**Signal transduction histidine-protein kinase ArlS (arlS) in Staphylococcus aureus**

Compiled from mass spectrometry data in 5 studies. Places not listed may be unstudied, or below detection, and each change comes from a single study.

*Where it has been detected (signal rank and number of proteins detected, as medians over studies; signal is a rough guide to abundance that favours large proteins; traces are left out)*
cultured cells; #1100 of 1700 (2 studies, 980 to 1300)

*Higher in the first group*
A549 cell infection environment vs TSB medium [ciprofloxacin-resistant Staphylococcus aureus (strain NCTC 8325 background)]: 1.8-fold (n=3)
growth in milk vs growth on BHI [Staphylococcus aureus JE2 (MRSA) cultures grown on agar]: 1.5-fold (n=5)

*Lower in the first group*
monensin-resistant mutant 2 vs susceptible parent strain [Staphylococcus aureus USA300 JE2 strains grown in Mueller-Hinton broth]: 1.4-fold (n=2)